# Gallus gallus RTF2 (Replication termination factor 2)

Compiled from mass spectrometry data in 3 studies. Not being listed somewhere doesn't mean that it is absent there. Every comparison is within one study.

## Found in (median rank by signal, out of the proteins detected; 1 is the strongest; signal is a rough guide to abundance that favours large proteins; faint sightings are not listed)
bursa of Fabricius (Gallus gallus with Reticuloendotheliosis virus): rank 1700 of 5600 (1 study)
midbrain: rank 3200 of 5800 (1 study)
DT40 cells: rank 3800 of 6100 (1 study)